## Phospholipids, sphingomyelins, cholesteryl esters and triglycerides in plasma of lactating women in the Philippines with adequate vitamin A status

Plasma from lactating women in Samar, Philippines, with adequate circulating retinol was analysed by targeted reversed-phase lipidomics on a triple quadrupole instrument in positive ion mode. The panel covers cholesteryl esters, lysophosphatidylcholines and lysophosphatidylethanolamines, phosphatidylcholines and phosphatidylethanolamines, sphingomyelins and triglycerides. Most species are named by their total carbons and double bonds, and exact chain positions are not resolved.

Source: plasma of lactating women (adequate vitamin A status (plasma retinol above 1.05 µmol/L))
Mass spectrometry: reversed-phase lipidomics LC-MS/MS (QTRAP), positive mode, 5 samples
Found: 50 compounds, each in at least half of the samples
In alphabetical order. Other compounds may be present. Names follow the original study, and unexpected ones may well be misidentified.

CE 16:1
CE 18:2
CE 20:3
CE 20:5
CE 22:6
LPC 14:0
LPC 16:0
LPC 18:0
LPC 18:1
LPC 18:2
LPC 20:4
LPE 18:1
LPE 18:2
LPE 22:6
PC 32:0
PC 32:1
PC 32:2
PC 34:1
PC 34:2
PC 36:1
PC 36:2
PC 36:3
PC 36:4
PC 38:3
PC 38:4
PC 38:5
PC 38:6
PC 40:6
PE 36:0
PE 36:1
SM 34:2;O2
SM 38:1;O2
SM 40:1;O2
SM with a 14:0 acyl chain
SM with a 18:1 acyl chain
SM with a 18:2 acyl chain
SM with a 22:1 acyl chain
SM with a 23:0 acyl chain
SM with a 23:1 acyl chain
SM with a 24:0 acyl chain
SM with a 24:1 acyl chain
TG 44:0
TG 46:0
TG 48:0
TG 48:1
TG 48:2
TG 50:3
TG 50:4
TG 52:2
TG 54:6

The panel mainly consists of the species that are typical of human lipoproteins, such as PC 34:2 and PC 36:2, cholesteryl linoleate (CE 18:2) and long-chain sphingomyelins. Triglycerides are represented mainly by species with shorter total chain lengths, so this is a selected panel and not a full lipidome.